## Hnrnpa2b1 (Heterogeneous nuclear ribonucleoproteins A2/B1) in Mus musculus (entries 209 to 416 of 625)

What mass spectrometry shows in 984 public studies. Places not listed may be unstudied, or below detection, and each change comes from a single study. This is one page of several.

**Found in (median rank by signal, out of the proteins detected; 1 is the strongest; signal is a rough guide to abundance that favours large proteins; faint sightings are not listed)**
cortico-hippocampal neurons  rank 92 of 3800 (1 study)
pericytes  rank 110 of 5000 (1 study)
liver-recruited macrophages  rank 100 of 4600 (1 study)
C2C12 myotubes  rank 95 of 3700 (4 studies, 48 to 290)
heart endothelial cells  rank 45 of 820 (1 study)
thoracic aorta  rank 100 of 4400 (2 studies, 86 to 120)
lung neutrophils  rank 100 of 4000 (2 studies, 73 to 130)
muscle satellite cells  rank 83 of 2700 (1 study)
B16 cells  rank 120 of 5600 (1 study)
Hepa 1-6 cells  rank 130 of 6100 (2 studies, 120 to 130)
Th2 cells  rank 140 of 7100 (1 study)
subcutaneous adipose tissue  rank 130 of 6200 (2 studies, 56 to 200)
Hoxb8-derived macrophages  rank 120 of 5100 (2 studies, 110 to 120)
lung endothelial cells  rank 50 of 900 (1 study)
frontal cortex  rank 110 of 4200 (3 studies, 73 to 140)
ileum (Mus musculus with Schistosoma mansoni)  rank 55 of 1100 (1 study)
astrocytes  rank 140 of 6800 (2 studies, 13 to 260)
pluripotent stem cells  rank 140 of 7000 (1 study)
reprogrammed hepatocytes  rank 110 of 3800 (1 study)
embryonic cerebral cortex  rank 140 of 6200 (2 studies, 54 to 220)
circle of Willis  rank 110 of 4000 (1 study)
granulosa cells  rank 100 of 3200 (1 study)
bone marrow-derived macrophages  rank 110 of 3600 (13 studies, middle half 81 to 160)
hepatocellular carcinoma tumor  rank 60 of 1100 (1 study)
blastocyst  rank 120 of 4200 (5 studies, 21 to 180)
J774A.1 cells  rank 100 of 3200 (2 studies, 18 to 190)
back skin  rank 110 of 3600 (1 study)
alveolar type 2 cells  rank 110 of 3700 (1 study)
preosteoclasts  rank 140 of 5600 (1 study)
motor cortex  rank 85 of 2100 (1 study)
kidney (Mus musculus with Mouse kidney parvovirus)  rank 86 of 2100 (1 study)
pulmonary artery smooth muscle cells  rank 89 of 2200 (1 study)
ML-1 cells  rank 160 of 7000 (1 study)
peritoneal mast cells  rank 130 of 4700 (1 study)
colon contents  rank 11 of 32 (1 study)
colonic mucus  rank 76 of 1500 (1 study)
myeloid-derived suppressor cells  rank 36 of 340 (1 study)
cerebral cortex  rank 130 of 4400 (16 studies, middle half 110 to 160)
brainstem  rank 140 of 5000 (2 studies, 100 to 180)
bone marrow-derived dendritic cells  rank 110 of 2900 (2 studies, 87 to 130)
forepaw  rank 120 of 3500 (1 study)
LLC cells  rank 150 of 5500 (1 study)
intestinal dendritic cells  rank 50 of 580 (1 study)
hypothalamus  rank 130 of 3900 (9 studies, middle half 110 to 220)
thalamus  rank 150 of 5200 (2 studies, 130 to 180)
peripheral nerve  rank 120 of 2900 (1 study)
nucleus pulposus  rank 140 of 4300 (1 study)
gastric epithelial cells  rank 150 of 4400 (1 study)
aortic root  rank 110 of 2400 (1 study)
hippocampus  rank 140 of 4000 (47 studies, middle half 120 to 240)
striatum  rank 160 of 4700 (11 studies, middle half 140 to 210)
trachea  rank 82 of 1300 (1 study)
skeletal muscle endothelial cells  rank 66 of 810 (1 study)
ileum  rank 93 of 1600 (3 studies, 51 to 100)
right atrium  rank 170 of 5500 (2 studies, 160 to 190)
brain  rank 160 of 4400 (47 studies, middle half 110 to 220)
sciatic nerve  rank 170 of 5500 (6 studies, 110 to 300)
bone marrow-derived dendritic cells (Mus musculus with Murine coronavirus)  rank 120 of 2600 (1 study)
MC3T3 cells  rank 52 of 480 (1 study)
embryo head  rank 200 of 7400 (1 study)
prostate  rank 130 of 3100 (2 studies, 130 to 140)
seminal vesicle  rank 57 of 560 (1 study)
left atrium  rank 190 of 5300 (2 studies, 180 to 200)
B16-F10 cells  rank 220 of 7400 (1 study)
adipose tissue  rank 210 of 6500 (1 study)
cecal submucosal edema  rank 120 of 2100 (1 study)
prefrontal cortex  rank 200 of 5600 (4 studies, 170 to 250)
PMJ2-R cells  rank 51 of 370 (1 study)
mammary xenograft tumor (Homo sapiens with Mus musculus)  rank 240 of 8100 (1 study)
superior mesenteric artery  rank 130 of 2400 (1 study)
kidney  rank 180 of 4600 (29 studies, middle half 97 to 280)
aorta  rank 160 of 3600 (5 studies, 78 to 230)
middle cerebral artery  rank 90 of 1100 (1 study)
dentate gyrus  rank 170 of 3800 (2 studies, 35 to 300)
cortex  rank 140 of 2500 (5 studies, 86 to 2800)
skin  rank 140 of 2600 (4 studies, 54 to 250)
midbrain  rank 210 of 5100 (1 study)
periodontal ligament  rank 67 of 500 (1 study)
spinal cord  rank 180 of 3300 (6 studies, 110 to 400)
embryonic heart ventricle  rank 69 of 500 (1 study)
kidney tubules  rank 240 of 6100 (2 studies, 200 to 280)
jejunum  rank 210 of 4500 (4 studies, 13 to 960)
primary hepatocytes  rank 220 of 4900 (2 studies, 120 to 320)
intestinal crypts  rank 190 of 3800 (2 studies, 140 to 250)
liver  rank 210 of 4300 (99 studies, middle half 140 to 310)
kidney cortex  rank 130 of 1700 (2 studies, 71 to 200)
KP-1 cells  rank 200 of 3600 (1 study)
diaphragm  rank 260 of 6100 (1 study)
type II pneumocytes  rank 130 of 1600 (1 study)
TtT/GF cells  rank 150 of 2000 (1 study)
aortic arch  rank 150 of 1900 (2 studies, 83 to 210)
hippocampal slice culture  rank 140 of 1800 (1 study)
bone marrow-derived macrophages (Mus musculus with Mycobacterium avium)  rank 160 of 2100 (1 study)
muscle-tendon junction  rank 210 of 3400 (1 study)
C2C12 myoblasts  rank 160 of 1700 (1 study)
left ventricle  rank 270 of 4700 (6 studies, 230 to 300)
right ventricle  rank 270 of 4800 (4 studies, 220 to 320)
morula  rank 200 of 2400 (4 studies, 95 to 230)
cornea (Mus musculus with Homo sapiens)  rank 120 of 830 (1 study)
nucleus accumbens  rank 170 of 1700 (4 studies, 120 to 450)
3T3-L1 adipocytes  rank 220 of 3000 (1 study)
caudate putamen  rank 160 of 1500 (1 study)
ventral mesencephalon  rank 160 of 1500 (1 study)
pancreas  rank 220 of 2700 (5 studies, 150 to 570)
brown adipose tissue  rank 260 of 3800 (12 studies, middle half 220 to 340)
muscle  rank 270 of 3500 (3 studies, 230 to 310)
medial forebrain bundle  rank 180 of 1500 (1 study)
intestinal crypt (Paneth cell-enriched)  rank 150 of 1000 (1 study)
flexor digitorum brevis muscle  rank 200 of 1700 (1 study)
embryo  rank 370 of 5400 (2 studies, 57 to 670)
humerus  rank 78 of 240 (1 study)
germinal vesicle oocytes  rank 310 of 3800 (2 studies, 150 to 480)
heart left ventricle  rank 260 of 2500 (8 studies, middle half 200 to 290)
late 2-cell embryo  rank 380 of 5200 (2 studies, 340 to 420)
corpus callosum  rank 380 of 5100 (2 studies, 350 to 410)
oocytes and preimplantation embryos  rank 280 of 2600 (1 study)
MPC3 cells  rank 280 of 2500 (1 study)
small mesenteric artery  rank 180 of 1100 (1 study)
dendritic cells  rank 130 of 560 (1 study)
skeletal muscle  rank 320 of 3200 (17 studies, middle half 220 to 430)
heart  rank 320 of 3300 (38 studies, middle half 270 to 380)
lacrimal gland  rank 220 of 1500 (1 study)
full-grown oocytes  rank 330 of 3200 (2 studies, 220 to 440)
late 1-cell embryo  rank 420 of 5200 (2 studies, 420 to 430)
quadriceps muscle  rank 340 of 3100 (3 studies, 270 to 580)
ventral tegmental area  rank 350 of 3200 (1 study)
soleus muscle  rank 360 of 3500 (8 studies, middle half 290 to 560)
Purkinje cells  rank 320 of 2600 (1 study)
oocytes  rank 280 of 2000 (8 studies, middle half 240 to 320)
brain interstitial fluid  rank 140 of 510 (1 study)
synovial fluid  rank 300 of 2000 (1 study)
bone marrow myeloid cells  rank 120 of 300 (1 study)
tendon  rank 370 of 3000 (2 studies, 250 to 490)
KPK cells  rank 420 of 3700 (1 study)
heart infarct border zone  rank 380 of 2900 (1 study)
cornea  rank 220 of 1000 (2 studies, 110 to 340)
MII oocytes  rank 440 of 3800 (4 studies, 430 to 540)
lens fiber cells  rank 360 of 2300 (1 study)
lung fibroblasts  rank 630 of 7100 (1 study)
gonadal white adipose tissue  rank 250 of 1000 (1 study)
8-cell embryo  rank 340 of 1900 (4 studies, 250 to 400)
J774A.1 cells (Mus musculus with Mycobacterium smegmatis)  rank 160 of 430 (1 study)
medial prefrontal cortex  rank 390 of 2400 (1 study)
rectus femoris muscle  rank 420 of 2700 (1 study)
GT1-7 cells  rank 510 of 3700 (1 study)
extensor digitorum longus muscle  rank 500 of 3400 (2 studies, 280 to 720)
bronchoalveolar lavage fluid  rank 380 of 1900 (2 studies, 320 to 430)
ear dermis  rank 390 of 2000 (1 study)
back skin dermis  rank 400 of 1900 (1 study)
cardiomyocytes  rank 370 of 1600 (4 studies, 270 to 460)
gastrocnemius muscle  rank 510 of 3100 (6 studies, 420 to 670)
intestinal villus  rank 310 of 1000 (1 study)
triceps brachii muscle  rank 460 of 2000 (1 study)
intestinal smooth muscle  rank 320 of 960 (1 study)
4-cell embryo  rank 420 of 1700 (4 studies, 360 to 480)
saliva  rank 540 of 2700 (1 study)
tibialis anterior muscle  rank 480 of 1900 (4 studies, 200 to 690)
2-cell embryo  rank 490 of 1800 (2 studies, 440 to 530)
1-cell embryo  rank 520 of 2000 (2 studies, 470 to 570)
sperm  rank 770 of 4200 (3 studies, 450 to 880)
skeletal muscle fibers  rank 500 of 1700 (2 studies, 140 to 860)
metaphase II oocytes  rank 520 of 1600 (1 study)
cerebrospinal fluid  rank 640 of 1900 (4 studies, 400 to 1100)
tear fluid  rank 570 of 1300 (2 studies, 470 to 670)
alveolar macrophages  rank 1300 of 4000 (1 study)
ascites  rank 820 of 1500 (2 studies, 520 to 1100)
blood plasma  rank 730 of 1100 (5 studies, 310 to 830)
reticulocytes  rank 1200 of 2000 (1 study)
cecal contents (microbial community with Mus musculus)  rank 1200 of 1800 (1 study)

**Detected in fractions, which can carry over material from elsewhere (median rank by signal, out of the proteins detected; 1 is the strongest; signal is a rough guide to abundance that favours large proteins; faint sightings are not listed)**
liver, nucleus  rank 1 of 2800 (1 study)
brain, nucleus  rank 1 of 1600 (2 studies)
embryonic fibroblasts, chromatin gradient fraction 2  rank 3 of 1900 (1 study)
J774 macrophages, light membranes  rank 5 of 3100 (1 study)
embryonic stem cells, nuclear extract  rank 6 of 3200 (2 studies)
iKras PDAC cells, RNA-bound proteins (OOPS interface)  rank 5 of 2200 (1 study)
MIN6 cells, culture medium  rank 4 of 1100 (1 study)
pachytene/diplotene/diakinesis spermatocytes, chromatin  rank 7 of 2000 (1 study)
C2C12 cells, nucleus  rank 13 of 5800 (1 study)
retina outer nuclear layer, outer nuclear layer  rank 11 of 3200 (1 study)
kidney, nuclear extract  rank 17 of 7200 (1 study)
retina, membranes  rank 13 of 4200 (1 study)
liver, nuclear extract  rank 18 of 6500 (1 study)
early differentiated embryonic stem cells, chromatin  rank 15 of 4200 (1 study)
embryonic stem cells, nucleus  rank 16 of 4200 (3 studies, 10 to 33)
mesothelial cells, membranes  rank 20 of 6000 (1 study)
liver, pericentric heterochromatin  rank 12 of 2100 (1 study)
pluripotent stem cells, chromatin  rank 23 of 5600 (1 study)
leptotene/zygotene spermatocytes, chromatin  rank 13 of 1700 (1 study)
brain, pericentric heterochromatin  rank 18 of 2800 (1 study)
embryonic stem cells, chromatin  rank 20 of 3400 (6 studies, 9 to 36)
brain microvessels, microvascular fragments  rank 33 of 9100 (1 study)
hepatic stellate cells, membranes  rank 22 of 3900 (1 study)
Neuro-2a cells, insoluble fraction  rank 10 of 800 (1 study)
embryonic fibroblasts, chromatin gradient fraction 3  rank 12 of 990 (1 study)
bone marrow neutrophils, neutrophil extracellular traps  rank 27 of 4600 (1 study)
epiblast stem cells, chromatin  rank 25 of 4000 (1 study)
bone marrow neutrophils, neutrophil extracellular traps (Mus musculus with SFTS virus)  rank 28 of 4200 (1 study)
iKras PDAC cells, OOPS organic phase  rank 25 of 2600 (1 study)
bone marrow, membranes  rank 54 of 8500 (1 study)
bone marrow-derived dendritic cells, phagosomes  rank 28 of 2300 (1 study)
cortical cultures, culture medium (Mus musculus with Human alphaherpesvirus 1)  rank 30 of 2600 (1 study)
dental epithelium, nucleus  rank 27 of 2000 (1 study)
lung, nuclear extract  rank 55 of 7400 (1 study)
cortical neuron soma, soma  rank 49 of 5800 (1 study)
embryonic fibroblasts, chromatin gradient fraction 4  rank 30 of 1900 (1 study)
liver, extracellular matrix  rank 37 of 2800 (1 study)
induced regulatory T cells, cell surface  rank 34 of 2400 (1 study)
pancreas, soluble fraction  rank 48 of 4000 (1 study)